**EHD2 EH domain containing 2, Felis catus [A0A2I2U501]**

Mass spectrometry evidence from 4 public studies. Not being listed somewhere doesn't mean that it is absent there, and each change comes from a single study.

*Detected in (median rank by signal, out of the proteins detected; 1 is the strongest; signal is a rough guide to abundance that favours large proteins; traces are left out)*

adipose tissue  #22 of 350 (1 study)
renal medulla  #240 of 2400 (1 study)
blood serum  #260 of 1600 (1 study)
connective tissue  #360 of 1800 (1 study)
heart  #250 of 530 (1 study)
renal cortex  #590 of 2600 (1 study)
skeletal muscle  #1400 of 2100 (1 study)